**PS 18:1_24:1**

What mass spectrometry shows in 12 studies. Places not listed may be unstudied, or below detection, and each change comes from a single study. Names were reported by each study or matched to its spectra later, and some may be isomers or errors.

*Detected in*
MIA PaCa-2 cells (Homo sapiens) [3 studies]
basal ganglia (Mus musculus) [2 studies]
cerebellum (Mus musculus) [2 studies]
cerebral cortex (Mus musculus) [2 studies]
hippocampus (Mus musculus) [2 studies]
hypothalamus (Mus musculus) [2 studies]
medulla (Mus musculus) [2 studies]
midbrain (Mus musculus) [2 studies]
pons (Mus musculus) [2 studies]
thalamus (Mus musculus) [2 studies]
Abram cells (Canis lupus familiaris) [1 study]
Angus cells (Canis lupus familiaris) [1 study]
Bliley cells (Canis lupus familiaris) [1 study]
C2 cells (Canis lupus familiaris) [1 study]
CML10C2 cells (Canis lupus familiaris) [1 study]
CML6M cells (Canis lupus familiaris) [1 study]
CMT12 cells (Canis lupus familiaris) [1 study]
CMT27 cells (Canis lupus familiaris) [1 study]
CTAC cells (Canis lupus familiaris) [1 study]
D17 cells (Canis lupus familiaris) [1 study]
DH82 cells (Canis lupus familiaris) [1 study]
Den-HSA cells (Canis lupus familiaris) [1 study]
Gracie cells (Canis lupus familiaris) [1 study]
HMPOS cells (Canis lupus familiaris) [1 study]
Jones cells (Canis lupus familiaris) [1 study]
McKinley cells (Canis lupus familiaris) [1 study]
OS24 cells (Canis lupus familiaris) [1 study]
OSA8 cells (Canis lupus familiaris) [1 study]
PARKS cells (Canis lupus familiaris) [1 study]
SB cells (Canis lupus familiaris) [1 study]
STSA-1 cells (Canis lupus familiaris) [1 study]
Tyler1 cells (Canis lupus familiaris) [1 study]
Tyler2 cells (Canis lupus familiaris) [1 study]
Yamane cells (Canis lupus familiaris) [1 study]
tongue (Homo sapiens) [1 study]
A549 cells (Homo sapiens) [1 study]
A549 cells (Homo sapiens with Rickettsia parkeri) [1 study]
HCT116 spheroids (Homo sapiens) [1 study]
HT-29 spheroids (Homo sapiens) [1 study]
PANC-1 cells (Homo sapiens) [1 study]
RCC4 cells (Homo sapiens) [1 study]
olfactory bulb (Mus musculus) [1 study]
bone marrow-derived macrophages (Mus musculus) [1 study]
brain (Mus musculus) [1 study]

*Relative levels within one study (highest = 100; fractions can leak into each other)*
Mus musculus: pons 100, medulla 100, midbrain 90, thalamus 84, down to olfactory bulb 36

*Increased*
cerebellum of male and female C57BL/6NCrl mice; 16 weeks vs 3 weeks old: 1.9× (n=16)

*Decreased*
bone marrow-derived macrophages from mice; LPS plus IFNγ vs untreated: 2× (n=4)

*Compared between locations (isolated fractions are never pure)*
Mus musculus; cerebellum vs cerebral cortex, both 16 weeks old: 2× higher (n=16)